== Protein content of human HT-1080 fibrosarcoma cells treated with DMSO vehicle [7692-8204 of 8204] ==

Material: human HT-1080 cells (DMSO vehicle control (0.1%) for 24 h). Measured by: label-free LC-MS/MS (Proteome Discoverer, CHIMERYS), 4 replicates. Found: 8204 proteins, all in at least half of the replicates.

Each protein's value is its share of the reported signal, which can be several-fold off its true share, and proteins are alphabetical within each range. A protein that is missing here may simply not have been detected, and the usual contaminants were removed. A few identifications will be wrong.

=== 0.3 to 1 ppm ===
ABHD15, Protein ABHD15
ABHD2, Monoacylglycerol lipase ABHD2
ABHD4, (Lyso)-N-acylphosphatidylethanolamine lipase
ADAP1, Arf-GAP with dual PH domain-containing protein 1
ADCY7, Adenylate cyclase type 7
AMMECR1, Nuclear protein AMMECR1
ANGEL1, Protein angel homolog 1
ANKRD12, Ankyrin repeat domain-containing protein 12
ANP32D, Acidic leucine-rich nuclear phosphoprotein 32 family member D
AP3S2, AP-3 complex subunit sigma-2
ARHGEF16, Rho guanine nucleotide exchange factor 16
ARHGEF26, Rho guanine nucleotide exchange factor 26
ARL13B, ADP-ribosylation factor-like protein 13B
ARL5A, ADP-ribosylation factor-like protein 5A
ATAD2B, ATPase family AAA domain-containing protein 2B
ATAT1, Alpha-tubulin N-acetyltransferase 1
ATP8B2, Phospholipid-transporting ATPase ID
ATXN1, Ataxin-1
ATXN7, Ataxin-7
C2CD3, C2 domain-containing protein 3
CACNB3, Voltage-dependent L-type calcium channel subunit beta-3
CADM4, Cell adhesion molecule 4
CAMK2B, Calcium/calmodulin-dependent protein kinase type II subunit beta
CAMKK2, Calcium/calmodulin-dependent protein kinase kinase 2
CCDC117, Coiled-coil domain-containing protein 117
CCDC91, Coiled-coil domain-containing protein 91
CDC25B, M-phase inducer phosphatase 2
CDK11A, Cyclin-dependent kinase 11A
CDT1, DNA replication factor Cdt1
CELSR2, Cadherin EGF LAG seven-pass G-type receptor 2
CENATAC, Centrosomal AT-AC splicing factor
CEP85L, Centrosomal protein of 85 kDa-like
CHFR, E3 ubiquitin-protein ligase CHFR
CIC, Protein capicua homolog
CLN3, Battenin
CLYBL, Citramalyl-CoA lyase, mitochondrial
COL5A1, Collagen alpha-1(V) chain
CPAP, Centrosomal P4.1-associated protein
CRYBG2, Beta/gamma crystallin domain-containing protein 2
CRYL1, Lambda-crystallin homolog
CSKMT, Citrate synthase-lysine N-methyltransferase CSKMT, mitochondrial
CTH, Cystathionine gamma-lyase
CYP2J2, Cytochrome P450 2J2
DCAF4, DDB1- and CUL4-associated factor 4
DENND6A, Protein DENND6A
DEPDC1, DEP domain-containing protein 1A
DGKD, Diacylglycerol kinase delta
DGKQ, Diacylglycerol kinase theta
DIXDC1, Dixin
DLX6, Homeobox protein DLX-6
DMGDH, Dimethylglycine dehydrogenase, mitochondrial
DNAJB5, DnaJ homolog subfamily B member 5
DUS4L, tRNA-dihydrouridine(20a/20b) synthase [NAD(P)+]-like
EPB41L5, Band 4.1-like protein 5
ESCO1, N-acetyltransferase ESCO1
FADS3, Fatty acid desaturase 3
FAM241B, Protein FAM241B
FAM76A, Protein FAM76A
FASTK, Fas-activated serine/threonine kinase
FBXL17, F-box/LRR-repeat protein 17
FBXL3, F-box/LRR-repeat protein 3
FBXO44, F-box only protein 44
FBXO5, F-box only protein 5
FBXW2, F-box/WD repeat-containing protein 2
FBXW4, F-box/WD repeat-containing protein 4
FEZ2, Fasciculation and elongation protein zeta-2
FGFR1, Fibroblast growth factor receptor 1
FGFRL1, Fibroblast growth factor receptor-like 1
FOXC1, Forkhead box protein C1
FOXO1, Forkhead box protein O1
FZD2, Frizzled-2
GDPGP1, GDP-D-glucose phosphorylase 1
GLI2, Zinc finger protein GLI2
GLI3, Transcriptional activator GLI3
GLI4, Zinc finger protein GLI4
GLIS3, Zinc finger protein GLIS3
GLMP, Glycosylated lysosomal membrane protein
GLS2, Glutaminase liver isoform, mitochondrial
GPBP1, Vasculin
GRK5, G protein-coupled receptor kinase 5
GTF2IRD1, General transcription factor II-I repeat domain-containing protein 1
HABP4, Intracellular hyaluronan-binding protein 4
HBP1, HMG box-containing protein 1
HMBOX1, Homeobox-containing protein 1
HOMER2, Homer protein homolog 2
IFITM2, Interferon-induced transmembrane protein 2
IFT122, Intraflagellar transport protein 122 homolog
IL1A, Interleukin-1 alpha
ILRUN, Protein ILRUN
INO80D, INO80 complex subunit D
INPP4B, Inositol polyphosphate 4-phosphatase type II
ITPKA, Inositol-trisphosphate 3-kinase A
KATNAL2, Katanin p60 ATPase-containing subunit A-like 2
KATNIP, Katanin-interacting protein
KIAA0586, Protein TALPID3
KIAA0753, Protein moonraker
KLHDC3, Kelch domain-containing protein 3
KLHL18, Kelch-like protein 18
KLHL20, Kelch-like protein 20
KPNA5, Importin subunit alpha-6
KYAT1, Kynurenine--oxoglutarate transaminase 1
L3MBTL4, Lethal(3)malignant brain tumor-like protein 4
LARP1B, La-related protein 1B
LAT2, Linker for activation of T-cells family member 2
LIPT1, Lipoyl amidotransferase LIPT1, mitochondrial
LIPT2, Octanoyl-[acyl-carrier-protein]:protein N-octanoyltransferase LIPT2, mitochondrial
LRIG2, Leucine-rich repeats and immunoglobulin-like domains protein 2
LSM11, U7 snRNA-associated Sm-like protein LSm11
LYSMD3, LysM and putative peptidoglycan-binding domain-containing protein 3
MAGEA2, Melanoma-associated antigen 2
MAN2C1, Alpha-mannosidase 2C1
MAP3K2, Mitogen-activated protein kinase kinase kinase 2
MAP9, Microtubule-associated protein 9
MAPKAP1, Target of rapamycin complex 2 subunit MAPKAP1
MBNL2, Muscleblind-like protein 2
MBTD1, MBT domain-containing protein 1
MIGA1, Mitoguardin 1
MLLT3, Protein AF-9
MLLT6, Protein AF-17
MLX, Max-like protein X
MORC4, MORC family CW-type zinc finger protein 4
MST1, Hepatocyte growth factor-like protein
MTF1, Metal regulatory transcription factor 1
MTFR2, Mitochondrial fission regulator 2
NAB1, NGFI-A-binding protein 1
NDFIP2, NEDD4 family-interacting protein 2
NKD1, Protein naked cuticle homolog 1
NT5E, 5'-nucleotidase
NTNG1, Netrin-G1
NUDT4B, Diphosphoinositol polyphosphate phosphohydrolase NUDT4B
NXT1, NTF2-related export protein 1
OGG1, N-glycosylase/DNA lyase
OSBPL2, Oxysterol-binding protein-related protein 2
PAAT, ATPase PAAT
PAGE1, P antigen family member 1
PBX3, Pre-B-cell leukemia transcription factor 3
PCTP, Phosphatidylcholine transfer protein
PDE2A, cGMP-dependent 3',5'-cyclic phosphodiesterase
PEX11A, Peroxisomal membrane protein 11A
PFKFB2, 6-phosphofructo-2-kinase/fructose-2,6-bisphosphatase 2
PGBD1, PiggyBac transposable element-derived protein 1
PGC, Gastricsin
PICK1, PRKCA-binding protein
PLD6, Mitochondrial cardiolipin hydrolase
PLEKHA1, Pleckstrin homology domain-containing family A member 1
PLEKHA3, Pleckstrin homology domain-containing family A member 3
PLEKHJ1, Pleckstrin homology domain-containing family J member 1
POM121, Nuclear envelope pore membrane protein POM 121
PPP1R12B, Protein phosphatase 1 regulatory subunit 12B
PPP2R5B, Serine/threonine-protein phosphatase 2A 56 kDa regulatory subunit beta isoform
PRKCE, Protein kinase C epsilon type
PRR5, Proline-rich protein 5
PWWP2A, PWWP domain-containing protein 2A
PWWP3A, PWWP domain-containing DNA repair factor 3A
RAB11FIP2, Rab11 family-interacting protein 2
RAB28, Ras-related protein Rab-28
RAB3IP, Rab-3A-interacting protein
RAD51D, DNA repair protein RAD51 homolog 4
RASSF4, Ras association domain-containing protein 4
RBM23, Probable RNA-binding protein 23
RBP1, Retinol-binding protein 1
RC3H2, Roquin-2
RIN3, Ras and Rab interactor 3
RMI2, RecQ-mediated genome instability protein 2
RNF146, E3 ubiquitin-protein ligase RNF146
ROR1, Inactive tyrosine-protein kinase transmembrane receptor ROR1
RPGR, X-linked retinitis pigmentosa GTPase regulator
RUSC2, AP-4 complex accessory subunit RUSC2
SAGE1, Sarcoma antigen 1
SEC16B, Protein transport protein Sec16B
SETD5, Histone-lysine N-methyltransferase SETD5
SGCB, Beta-sarcoglycan
SGSH, N-sulphoglucosamine sulphohydrolase
SH2D5, SH2 domain-containing protein 5
SLC13A5, Na(+)/citrate cotransporter
SLC16A10, Monocarboxylate transporter 10
SLC25A38, Mitochondrial glycine transporter
SLC30A10, Calcium/manganese antiporter SLC30A10
SLC39A7, Zinc transporter SLC39A7
SLC46A1, Proton-coupled folate transporter
SLC4A10, Sodium-driven chloride bicarbonate exchanger
SLC8A1, Sodium/calcium exchanger 1
SLF1, SMC5-SMC6 complex localization factor protein 1
SNAPC2, snRNA-activating protein complex subunit 2
SNX16, Sorting nexin-16
SPHK1, Sphingosine kinase 1
SPIRE1, Protein spire homolog 1
SPTB, Spectrin beta chain, erythrocytic
SSBP4, Single-stranded DNA-binding protein 4
ST6GAL1, Beta-galactoside alpha-2,6-sialyltransferase 1
TAF1D, TATA box-binding protein-associated factor RNA polymerase I subunit D
TANK, TRAF family member-associated NF-kappa-B activator
TARS3, Threonine--tRNA ligase 2, cytoplasmic
TBC1D25, TBC1 domain family member 25
TBC1D8B, TBC1 domain family member 8B
TECPR1, Tectonin beta-propeller repeat-containing protein 1
TET2, Methylcytosine dioxygenase TET2
THUMPD2, U6 snRNA (guanine-N(2))-methyltransferase THUMPD2
TIAM1, Rho guanine nucleotide exchange factor TIAM1
TIMM17A, Mitochondrial import inner membrane translocase subunit Tim17-A
TMCO3, Transmembrane and coiled-coil domain-containing protein 3
TMEM158, Transmembrane protein 158
TNS1, Tensin-1
TOB2, Protein Tob2
TPGS1, Tubulin polyglutamylase complex subunit 1
TRAF3IP2, E3 ubiquitin ligase TRAF3IP2
TRIM37, E3 ubiquitin-protein ligase TRIM37
TTC33, Tetratricopeptide repeat protein 33
UBXN2B, UBX domain-containing protein 2B
USP9Y, Ubiquitin carboxyl-terminal hydrolase 9Y
WDTC1, WD and tetratricopeptide repeats protein 1
WHR1, Winged helix repair factor 1
WNK2, Serine/threonine-protein kinase WNK2
WWC1, Protein KIBRA
YY1AP1, YY1-associated protein 1
ZDHHC14, Palmitoyltransferase ZDHHC14
ZFP62, Zinc finger protein 62 homolog
ZFPM1, Zinc finger protein ZFPM1
ZFYVE26, Zinc finger FYVE domain-containing protein 26
ZKSCAN4, Zinc finger protein with KRAB and SCAN domains 4
ZNF274, Neurotrophin receptor-interacting factor homolog
ZNF362, Zinc finger protein 362
ZNF552, Zinc finger protein 552
ZNF696, Zinc finger protein 696
ZUP1, Zinc finger-containing ubiquitin peptidase 1

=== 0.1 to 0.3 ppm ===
ACSM2B, Acyl-coenzyme A synthetase ACSM2B, mitochondrial
ACVR2A, Activin receptor type-2A
ADCK2, Uncharacterized aarF domain-containing protein kinase 2
AGR2, Anterior gradient protein 2 homolog
AKAP7, A-kinase anchor protein 7 isoform gamma
AMOT, Angiomotin
AOX1, Aldehyde oxidase
APEX2, DNA-(apurinic or apyrimidinic site) endonuclease 2
ARF1, ADP-ribosylation factor 1
ARF3, ADP-ribosylation factor 3
ARHGAP19, Rho GTPase-activating protein 19
ARHGAP39, Rho GTPase-activating protein 39
ARID3B, AT-rich interactive domain-containing protein 3B
ARL5B, ADP-ribosylation factor-like protein 5B
ARVCF, Splicing regulator ARVCF
AS3MT, Arsenite methyltransferase
ATP10D, Phospholipid-transporting ATPase VD
ATXN7L2, Ataxin-7-like protein 2
B4GALNT1, Beta-1,4 N-acetylgalactosaminyltransferase 1
BBS1, BBSome complex member BBS1
BCL9, B-cell CLL/lymphoma 9 protein
BEND7, BEN domain-containing protein 7
BOD1, Biorientation of chromosomes in cell division protein 1
BTG3, Protein BTG3
C15orf39, Uncharacterized protein C15orf39
C5orf34, Uncharacterized protein C5orf34
CADPS, Calcium-dependent secretion activator 1
CAMK2A, Calcium/calmodulin-dependent protein kinase type II subunit alpha
CAPRIN2, Caprin-2
CARD10, Caspase recruitment domain-containing protein 10
CASD1, N-acetylneuraminate (7)9-O-acetyltransferase
CBARP, Voltage-dependent calcium channel beta subunit-associated regulatory protein
CBLB, E3 ubiquitin-protein ligase CBL-B
CCDC167, Coiled-coil domain-containing protein 167
CCNE1, G1/S-specific cyclin-E1
CD302, CD302 antigen
CDA, Cytidine deaminase
CDKL5, Cyclin-dependent kinase-like 5
CEACAM1, Cell adhesion molecule CEACAM1
CEP63, Centrosomal protein of 63 kDa
CLSTN3, Calsyntenin-3
CPEB3, Cytoplasmic polyadenylation element-binding protein 3
CRACD, Capping protein-inhibiting regulator of actin dynamics
CRLF1, Cytokine receptor-like factor 1
CSGALNACT2, Chondroitin sulfate N-acetylgalactosaminyltransferase 2
DCAF15, DDB1- and CUL4-associated factor 15
DDX11, ATP-dependent DNA helicase DDX11
DLG4, Disks large homolog 4
DMTN, Dematin
DNAH17, Dynein axonemal heavy chain 17
DNAJC25, DnaJ homolog subfamily C member 25
DOCK11, Dedicator of cytokinesis protein 11
DUSP22, Dual specificity protein phosphatase 22
EIF2AK1, Eukaryotic translation initiation factor 2-alpha kinase 1
ELK1, ETS domain-containing protein Elk-1
ELL2, RNA polymerase II elongation factor ELL2
ENPP3, Ectonucleotide pyrophosphatase/phosphodiesterase family member 3
ESM1, Endothelial cell-specific molecule 1
ETAA1, Ewing's tumor-associated antigen 1
FAM171A2, Protein FAM171A2
FANCE, Fanconi anemia group E protein
FANCM, Fanconi anemia group M protein
FCHSD1, F-BAR and double SH3 domains protein 1
FILIP1L, Filamin A-interacting protein 1-like
FNIP1, Folliculin-interacting protein 1
FRRS1, Ferric-chelate reductase 1
FRS2, Fibroblast growth factor receptor substrate 2
G2E3, G2/M phase-specific E3 ubiquitin-protein ligase
GALM, Galactose mutarotase
GGT7, Glutathione hydrolase 7
GIPC2, PDZ domain-containing protein GIPC2
GPX7, Glutathione peroxidase 7
GSTA1, Glutathione S-transferase A1
HBEGF, Proheparin-binding EGF-like growth factor
HDAC10, Polyamine deacetylase HDAC10
HDAC4, Histone deacetylase 4
HGFAC, Hepatocyte growth factor activator serine protease
HIC2, Hypermethylated in cancer 2 protein
HS6ST1, Heparan-sulfate 6-O-sulfotransferase 1
IL1RN, Interleukin-1 receptor antagonist protein
INPP5D, Phosphatidylinositol 3,4,5-trisphosphate 5-phosphatase 1
INSYN2B, Protein INSYN2B
IQCJ-SCHIP1, IQCJ-SCHIP1 readthrough transcript protein
KIF21B, Kinesin-like protein KIF21B
KIF3C, Kinesin-like protein KIF3C
KLF3, Krueppel-like factor 3
KLHL25, Kelch-like protein 25
LIMK2, LIM domain kinase 2
LIN7A, Protein lin-7 homolog A
LMCD1, LIM and cysteine-rich domains protein 1
LRR1, Leucine-rich repeat protein 1
MAML2, Mastermind-like protein 2
MAPK13, Mitogen-activated protein kinase 13
MAPKAPK5, MAP kinase-activated protein kinase 5
MAST3, Microtubule-associated serine/threonine-protein kinase 3
MEX3D, RNA-binding protein MEX3D
MFSD6, Major facilitator superfamily domain-containing protein 6
MICALL2, MICAL-like protein 2
MIER3, Mesoderm induction early response protein 3
MINDY2, Ubiquitin carboxyl-terminal hydrolase MINDY-2
MPLKIP, M-phase-specific PLK1-interacting protein
MT1E, Metallothionein-1E
MTHFR, Methylenetetrahydrofolate reductase (NADPH)
MYH13, Myosin-13
MYO15B, Unconventional myosin-XVB
N4BP2, NEDD4-binding protein 2
NCKAP5L, Nck-associated protein 5-like
NCR3LG1, Natural cytotoxicity triggering receptor 3 ligand 1
NEK3, Serine/threonine-protein kinase Nek3
NFIA, Nuclear factor 1 A-type
NME4, Nucleoside diphosphate kinase, mitochondrial
NPHP4, Nephrocystin-4
NR2F1, COUP transcription factor 1
P3H2, Prolyl 3-hydroxylase 2
PACS2, Phosphofurin acidic cluster sorting protein 2
PANK3, Pantothenate kinase 3
PDCD1LG2, Programmed cell death 1 ligand 2
PGGHG, Protein-glucosylgalactosylhydroxylysine glucosidase
PHAF1, Phagosome assembly factor 1
PHC1, Polyhomeotic-like protein 1
PHETA1, Sesquipedalian-1
PHYHD1, Phytanoyl-CoA dioxygenase domain-containing protein 1
PIP5K1C, Phosphatidylinositol 4-phosphate 5-kinase type-1 gamma
PITPNM2, Membrane-associated phosphatidylinositol transfer protein 2
PLCG2, 1-phosphatidylinositol 4,5-bisphosphate phosphodiesterase gamma-2
PLXNA3, Plexin-A3
POLI, DNA polymerase iota
POM121B, Putative nuclear envelope pore membrane protein POM 121B
PON3, Serum paraoxonase/lactonase 3
PPP1R3E, Protein phosphatase 1 regulatory subunit 3E
PRIMPOL, DNA-directed primase/polymerase protein
PRPF40B, Pre-mRNA-processing factor 40 homolog B
PRTG, Protogenin
PTOV1, Prostate tumor-overexpressed gene 1 protein
PTPRD, Receptor-type tyrosine-protein phosphatase delta
RAB15, Ras-related protein Rab-15
RAB3A, Ras-related protein Rab-3A
RAD54L, DNA repair and recombination protein RAD54-like
RAP1GAP2, Rap1 GTPase-activating protein 2
RECK, Reversion-inducing cysteine-rich protein with Kazal motifs
REL, Proto-oncogene c-Rel
RELT, Tumor necrosis factor receptor superfamily member 19L
REPS2, RalBP1-associated Eps domain-containing protein 2
REXO5, RNA exonuclease 5
RFNG, Beta-1,3-N-acetylglucosaminyltransferase radical fringe
RGS20, Regulator of G-protein signaling 20
RGS3, Regulator of G-protein signaling 3
RNF5, E3 ubiquitin-protein ligase RNF5
RTEL1, Regulator of telomere elongation helicase 1
SAMD8, Sphingomyelin synthase-related protein 1
SCMH1, Polycomb protein SCMH1
SCML1, Sex comb on midleg-like protein 1
SENP7, Sentrin-specific protease 7
SERGEF, Secretion-regulating guanine nucleotide exchange factor
SERPINB7, Serpin B7
SESN1, Sestrin-1
SFR1, Swi5-dependent recombination DNA repair protein 1 homolog
SH3BP5, SH3 domain-binding protein 5
SIMC1, SUMO-interacting motif-containing protein 1
SLC18B1, MFS-type transporter SLC18B1
SLC25A23, Mitochondrial adenyl nucleotide antiporter SLC25A23
SLC25A28, Mitoferrin-2
SLC25A39, Mitochondrial glutathione transporter SLC25A39
SLC38A9, Neutral amino acid transporter 9
SLC5A9, Sodium/glucose cotransporter 4
SLC6A9, Sodium- and chloride-dependent glycine transporter 1
SLF2, SMC5-SMC6 complex localization factor protein 2
SMOC1, SPARC-related modular calcium-binding protein 1
SMYD4, Protein-lysine N-methyltransferase SMYD4
SNTA1, Alpha-1-syntrophin
SP140, Nuclear body protein SP140
SPPL2B, Signal peptide peptidase-like 2B
SPRY2, Protein sprouty homolog 2
STC2, Stanniocalcin-2
STRADB, STE20-related kinase adapter protein beta
SYTL1, Synaptotagmin-like protein 1
TAFAZZIN, Tafazzin
TBC1D12, TBC1 domain family member 12
TBL1Y, F-box-like/WD repeat-containing protein TBL1Y
TCP11L2, T-complex protein 11-like protein 2
TET1, Methylcytosine dioxygenase TET1
TEX14, Inactive serine/threonine-protein kinase TEX14
TFE3, Transcription factor E3
TINAGL1, Tubulointerstitial nephritis antigen-like
TMEM120A, Transmembrane protein 120A
TMSB10, Thymosin beta-10
TNFAIP3, Tumor necrosis factor alpha-induced protein 3
TRPM7, Transient receptor potential cation channel subfamily M member 7
TTC28, Tetratricopeptide repeat protein 28
TUBB2B, Tubulin beta-2B chain
TUBE1, Tubulin epsilon chain
UMAD1, UBAP1-MVB12-associated (UMA)-domain containing protein 1
UNC13D, Protein unc-13 homolog D
USP31, Ubiquitin carboxyl-terminal hydrolase 31
UTY, Histone demethylase UTY
WASH6P, WAS protein family homolog 6
WIPI1, WD repeat domain phosphoinositide-interacting protein 1
WTIP, Wilms tumor protein 1-interacting protein
ZBTB3, Zinc finger and BTB domain-containing protein 3
ZBTB48, Zinc finger and BTB domain-containing protein 48
ZNF114, Zinc finger protein 114
ZNF146, Zinc finger protein OZF
ZNF385B, Zinc finger protein 385B
ZNF395, Zinc finger protein 395
ZNF624, Zinc finger protein 624
ZNF8, Zinc finger protein 8
ZSCAN26, Zinc finger and SCAN domain-containing protein 26

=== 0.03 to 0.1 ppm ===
AIF1L, Allograft inflammatory factor 1-like
ANKRD16, Ankyrin repeat domain-containing protein 16
ASPHD1, Aspartate beta-hydroxylase domain-containing protein 1
ATP5IF1, ATPase inhibitor, mitochondrial
C4BPB, C4b-binding protein beta chain
CAV2, Caveolin-2
CDH7, Cadherin-7
CGN, Cingulin
CRAMP1, Protein cramped-like
CXXC5, CXXC-type zinc finger protein 5
CYB5R2, NADH-cytochrome b5 reductase 2
CYP19A1, Aromatase
CYP4F12, Cytochrome P450 4F12
DQX1, ATP-dependent RNA helicase homolog DQX1
E2F8, Transcription factor E2F8
EIF1B, Eukaryotic translation initiation factor 1b
EPS8L3, Epidermal growth factor receptor kinase substrate 8-like protein 3
ERCC8, DNA excision repair protein ERCC-8
FBXW7, F-box/WD repeat-containing protein 7
FCSK, L-fucose kinase
FGL1, Fibrinogen-like protein 1
FZD7, Frizzled-7
GATA3, Trans-acting T-cell-specific transcription factor GATA-3
GPAM, Glycerol-3-phosphate acyltransferase 1, mitochondrial
GREB1, Protein GREB1
H2BC26, Histone H2B type 3-B
HNF1B, Hepatocyte nuclear factor 1-beta
HYCC2, Hyccin 2
ICOSLG, ICOS ligand
IQSEC2, IQ motif and SEC7 domain-containing protein 2
KDM6B, Lysine-specific demethylase 6B
LIAT1, Protein LIAT1
LZTS3, Leucine zipper putative tumor suppressor 3
MAP3K21, Mitogen-activated protein kinase kinase kinase 21
MID1IP1, Mid1-interacting protein 1
MPP2, MAGUK p55 subfamily member 2
MSI1, RNA-binding protein Musashi homolog 1
MYO9A, Unconventional myosin-IXa
NOS3, Nitric oxide synthase 3
PATJ, InaD-like protein
PCOLCE, Procollagen C-endopeptidase enhancer 1
PJA1, E3 ubiquitin-protein ligase Praja-1
PKN3, Serine/threonine-protein kinase N3
POTEF, POTE ankyrin domain family member F
RAVER2, Ribonucleoprotein PTB-binding 2
RBM47, RNA-binding protein 47
REV1, DNA repair protein REV1
RFX3, Transcription factor RFX3
RTKN2, Rhotekin-2
S1PR1, Sphingosine 1-phosphate receptor 1
SALL2, Sal-like protein 2
SFT2D2, Vesicle transport protein SFT2B
SLC16A6, Monocarboxylate transporter 7
SLC25A35, Solute carrier family 25 member 35
SPATA33, Spermatogenesis-associated protein 33
TEAD3, Transcriptional enhancer factor TEF-5
TEDC2, Tubulin epsilon and delta complex protein 2
TRAF4, TNF receptor-associated factor 4
UTP14C, U3 small nucleolar RNA-associated protein 14 homolog C
ZBTB18, Zinc finger and BTB domain-containing protein 18
ZNF195, Zinc finger protein 195
ZNF343, Zinc finger protein 343
ZNF503, Zinc finger protein 503
ZNF556, Zinc finger protein 556
ZSCAN20, Zinc finger and SCAN domain-containing protein 20
ZSCAN25, Zinc finger and SCAN domain-containing protein 25

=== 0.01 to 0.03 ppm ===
BCAS1, Breast carcinoma-amplified sequence 1
CNNM1, Metal transporter CNNM1
CTAGE1, cTAGE family member 2
HSPB1, Heat shock protein beta-1
MAPT, Microtubule-associated protein tau
MGMT, Methylated-DNA--protein-cysteine methyltransferase
MYD88, Myeloid differentiation primary response protein MyD88
PEAR1, Platelet endothelial aggregation receptor 1
PPP1R26, Protein phosphatase 1 regulatory subunit 26
SPRY1, Protein sprouty homolog 1
USP27X, Ubiquitin carboxyl-terminal hydrolase 27
ZBTB5, Zinc finger and BTB domain-containing protein 5
ZNRF3, E3 ubiquitin-protein ligase ZNRF3

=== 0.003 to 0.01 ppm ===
RHOQ, Rho-related GTP-binding protein RhoQ

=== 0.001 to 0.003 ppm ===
PHLPP2, PH domain leucine-rich repeat-containing protein phosphatase 2